== Homo sapiens IGHA2 Immunoglobulin heavy constant alpha 2 [P01877] ==

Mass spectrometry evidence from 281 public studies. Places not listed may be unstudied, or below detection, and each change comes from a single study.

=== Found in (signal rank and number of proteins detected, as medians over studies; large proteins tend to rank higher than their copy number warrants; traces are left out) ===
tear fluid: no. 18 of 2700 (6 studies, 3 to 100)
saliva: no. 16 of 770 (9 studies, middle half 9 to 68)
feces: no. 15 of 610 (1 study)
stool: no. 12 of 370 (1 study)
ovary: no. 32 of 2300 (1 study)
gastric tumor stroma: no. 27 of 1500 (1 study)
tear fluid and conjunctival cells: no. 25 of 1100 (1 study)
colon goblet cells: no. 66 of 6800 (1 study)
nasal secretions: no. 41 of 1400 (1 study)
sputum: no. 44 of 1400 (4 studies, 27 to 210)
gastric tumor tissue: no. 47 of 1500 (1 study)
appendix: no. 64 of 2000 (1 study)
bile: no. 73 of 2000 (2 studies, 48 to 98)
gastric tumor tissue immune cells: no. 68 of 1600 (1 study)
tumor interstitial fluid: no. 92 of 2200 (1 study)
bronchoalveolar lavage fluid: no. 86 of 1900 (4 studies, 6 to 380)
surgical drain fluid: no. 87 of 1700 (1 study)
subcutaneous adipose tissue: no. 150 of 4800 (2 studies, 96 to 200)
drain fluid: no. 86 of 1500 (1 study)
blood serum: no. 44 of 320 (19 studies, middle half 26 to 72)
intestine: no. 130 of 2600 (1 study)
gingival crevicular fluid: no. 90 of 880 (1 study)
temporal artery: no. 200 of 4200 (1 study)
blood plasma: no. 62 of 330 (43 studies, middle half 28 to 84)
femoral artery: no. 210 of 3600 (1 study)
bile duct: no. 100 of 880 (1 study)
pancreatic tumor: no. 310 of 7600 (3 studies, 300 to 850)
proximal colon: no. 140 of 1600 (1 study)
urine: no. 110 of 730 (11 studies, middle half 50 to 310)
nasopharyngeal swab (Homo sapiens with Severe acute respiratory syndrome coronavirus 2): no. 41 of 100 (1 study)
thyroid: no. 190 of 2100 (2 studies, 140 to 230)
distal colon: no. 180 of 1600 (1 study)
colon mucosa: no. 280 of 3600 (2 studies, 260 to 300)
colon submucosa/wall: no. 260 of 3000 (1 study)
occipital artery: no. 310 of 4200 (1 study)
abdominal aorta: no. 120 of 600 (1 study)
platelet-rich fibrin: no. 68 of 180 (1 study)
gingival crevicular fluid (Homo sapiens with microbial community): no. 250 of 2500 (1 study)
seroma fluid: no. 74 of 210 (1 study)
breast: no. 230 of 1900 (4 studies, 47 to 710)
vitreous humor: no. 140 of 600 (2 studies, 66 to 220)
ascending colon: no. 290 of 2300 (1 study)
uterine fluid: no. 320 of 2400 (1 study)
seminal vesicle: no. 280 of 1800 (1 study)
skull: no. 440 of 4200 (2 studies, 290 to 590)
cerebrospinal fluid: no. 190 of 740 (14 studies, middle half 130 to 260)
aqueous humor: no. 220 of 900 (4 studies, 71 to 600)
amniotic fluid: no. 300 of 1700 (2 studies, 240 to 370)
colon: no. 360 of 2300 (5 studies, 95 to 820)
seminal plasma: no. 210 of 780 (1 study)
colorectal tumor: no. 560 of 5100 (4 studies, 230 to 880)
pancreatic tumor stroma: no. 340 of 1900 (1 study)
vertebra: no. 600 of 5700 (1 study)
stool microbiome (microbial community with Homo sapiens): no. 220 of 720 (1 study)
gingiva: no. 330 of 1400 (1 study)
colorectal adenoma: no. 630 of 5200 (2 studies, 30 to 1200)
urinary bladder: no. 490 of 3100 (2 studies, 120 to 850)
pelvis: no. 670 of 5400 (1 study)
melanoma: no. 640 of 4800 (1 study)
thrombus: no. 460 of 2300 (1 study)
oral squamous cell carcinoma: no. 650 of 4600 (1 study)
head and neck squamous cell carcinoma tumor: no. 990 of 9200 (1 study)
oral squamous cell carcinoma tissue: no. 460 of 1700 (1 study)
synovial fluid: no. 260 of 490 (1 study)
skeletal muscle: no. 610 of 2700 (6 studies, 95 to 1400)
jejunal mucosa: no. 990 of 6400 (1 study)
tonsil: no. 760 of 3600 (2 studies, 240 to 1300)
red blood cells: no. 390 of 930 (1 study)
carotid atherosclerotic plaque: no. 970 of 4400 (1 study)
prostate: no. 740 of 2500 (2 studies, 710 to 770)
inner limiting membrane: no. 380 of 670 (1 study)
left ventricle: no. 1100 of 5800 (2 studies, 480 to 1800)
duodenum: no. 520 of 1200 (1 study)
epiretinal membrane: no. 520 of 1200 (1 study)
thoracic aorta: no. 1300 of 6800 (1 study)
meninges: no. 930 of 3100 (1 study)
lung: no. 880 of 2600 (5 studies, 240 to 1700)
right atrial appendage: no. 1100 of 3900 (1 study)
placenta: no. 890 of 2500 (1 study)
lung tumor: no. 1200 of 4700 (5 studies, 550 to 2300)
trigeminal ganglion: no. 870 of 2300 (1 study)
terminal ileum: no. 730 of 1500 (1 study)
anus: no. 960 of 2600 (1 study)
mitral valve: no. 1100 of 3000 (1 study)
sonicate fluid: no. 1000 of 2700 (1 study)
pancreas: no. 670 of 1100 (2 studies, 140 to 1200)
liver: no. 1400 of 5000 (10 studies, middle half 870 to 2100)
epithelium overlying fibroblastic foci: no. 1000 of 2500 (1 study)
pancreatic tumor epithelium: no. 1200 of 3200 (1 study)
skin: no. 1300 of 3400 (7 studies, 49 to 3100)
mammary gland: no. 660 of 950 (1 study)
skull bone marrow: no. 1400 of 4300 (1 study)
myocardium: no. 1100 of 2800 (1 study)
thyroid gland: no. 1400 of 4000 (1 study)
endometrium: no. 1400 of 4000 (1 study)
medulloblastoma: no. 2000 of 7700 (2 studies, 750 to 3200)
left ventricle myocardium: no. 1200 of 2700 (1 study)
metastatic pancreatic ductal adenocarcinoma tumor: no. 1900 of 7000 (1 study)
right ventricle myocardium: no. 1200 of 2600 (1 study)
alveoli: no. 880 of 1400 (1 study)
heart: no. 1400 of 3100 (2 studies, 490 to 2300)
ovarian carcinoma: no. 1700 of 4400 (1 study)
skeletal muscle fibers: no. 1100 of 1800 (3 studies, 1000 to 1300)
breast tumor: no. 1400 of 2900 (3 studies, 560 to 2100)
tumor: no. 2100 of 6200 (1 study)
blood: no. 1300 of 2200 (2 studies, 240 to 2300)
fibroblastic foci: no. 1600 of 2700 (1 study)
olfactory bulb: no. 1900 of 3300 (1 study)
honeycomb cyst airway: no. 1900 of 3500 (1 study)
bone marrow plasma cells: no. 1700 of 2800 (1 study)
small airway: no. 1700 of 2600 (1 study)
adrenal gland: no. 2500 of 5600 (2 studies, 350 to 4700)
ovarian tumor: no. 3000 of 7300 (3 studies, 1500 to 3700)
medulloblastoma tumor: no. 3200 of 8300 (1 study)
pancreatic neuroendocrine neoplasm: no. 3100 of 7000 (1 study)
pleura: no. 2800 of 5500 (1 study)
kidney cortex: no. 2200 of 3100 (1 study)
vertebra bone marrow: no. 3200 of 5400 (1 study)
hippocampus: no. 2800 of 4200 (1 study)
naive T cells: no. 3500 of 5400 (1 study)
exocrine pancreas: no. 4300 of 6700 (1 study)

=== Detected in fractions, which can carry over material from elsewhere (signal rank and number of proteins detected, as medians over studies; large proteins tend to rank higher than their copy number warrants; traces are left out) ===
blood serum, extracellular vesicles: no. 8 of 580 (2 studies)
blood serum, extracellular vesicles (Homo sapiens with Mycobacterium tuberculosis): no. 8 of 390 (1 study)
saliva, extracellular vesicles: no. 18 of 660 (3 studies, 4 to 39)
urine, extracellular vesicles: no. 64 of 1800 (4 studies, 9 to 180)
milk, extracellular vesicles: no. 30 of 140 (1 study)
blood plasma, depleted of abundant proteins: no. 83 of 840 (15 studies, middle half 54 to 170)
breast adipose tissue, extracellular vesicles: no. 200 of 2300 (1 study)
blood plasma, extracellular vesicles: no. 120 of 830 (6 studies, 25 to 720)
blood serum, depleted of abundant proteins: no. 120 of 580 (5 studies, 93 to 170)
cerebrospinal fluid, extracellular vesicles: no. 180 of 1300 (1 study)
ascites, extracellular vesicles: no. 380 of 2900 (1 study)

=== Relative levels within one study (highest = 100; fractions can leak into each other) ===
white adipose tissue 100, stromal vascular fraction 9, adipocytes 5
proximal colon 100, distal colon 74, terminal ileum 21

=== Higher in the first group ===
term vs second trimester gestation, in extracellular vesicles isolated from human amniotic fluid: 2.6-fold (n=6)
future preeclampsia vs uncomplicated pregnancy, in serum from women in the first trimester of pregnancy: 1.6-fold (n=30)
COPD patients vs healthy controls, in extracellular vesicles isolated by size-exclusion chromatography from bronchoalveolar lavage fluid of adults: 4.2-fold (n=11)
subarachnoid hemorrhage vs control, in cerebrospinal fluid from human patients: 1.7-fold (n=4)
primary ciliary dyskinesia vs cystic fibrosis before therapy, in sputum of adults and adolescents: 2.2-fold (n=29)
CKD stage 3 vs healthy controls, in urine of adult people: 5.5-fold (n=6)

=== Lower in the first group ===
7 days storage vs immediate processing, citrate tube, in large extracellular vesicles isolated from blood plasma of healthy adults: 9.2-fold (n=3)
1% blood spike-in vs no blood, in cerebrospinal fluid from human donors: 2.2-fold (n=4)
colorectal adenocarcinoma vs matched benign colonic mucosa, in colorectal adenocarcinoma tissue of colorectal cancer patients vs colonic mucosa of colorectal cancer patients: 2.9-fold (n=15)
colorectal cancer vs no lesion, in stool from people with a positive fecal immunochemical test: 1.8-fold (n=46)
formalin-fixed paraffin-embedded vs fresh frozen preservation, in WHO grade I meningioma tumour tissue from patients: 2.5-fold (n=8)

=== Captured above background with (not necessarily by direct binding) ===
streptolysin O pull-down vs GFP alone, undiluted plasma, in Strep-Tactin pull-downs from pooled human blood plasma: quantified only in SLO undiluted (n=3, technical repeats)
C5a peptidase pull-down vs GFP alone, undiluted plasma, in Strep-Tactin pull-downs from pooled human blood plasma: quantified only in C5AP undiluted (n=3, technical repeats)
streptolysin O pull-down vs GFP alone, plasma diluted to 50%, in Strep-Tactin pull-downs from pooled human blood plasma: 2.1-fold (n=3, technical repeats)
C5a peptidase pull-down vs GFP alone, plasma diluted to 50%, in Strep-Tactin pull-downs from pooled human blood plasma: 2.6-fold (n=3, technical repeats)

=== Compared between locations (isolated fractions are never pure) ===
primary adipocytes vs stromal vascular fraction, in Homo sapiens: 1.8-fold lower (n=7)
EV-rich SEC fraction vs bulk protein SEC fraction, in Homo sapiens ascites: 2.9-fold lower (n=12)
fibroblastic foci vs IPF alveoli, in laser-capture microdissected formalin-fixed lung tissue from humans: 2.3-fold lower (n=12)
stroma vs tumor epithelium, in Homo sapiens: 5.5-fold higher (n=15)
whole adipose tissue vs stromal vascular fraction, in Homo sapiens: 9.9-fold higher (n=7)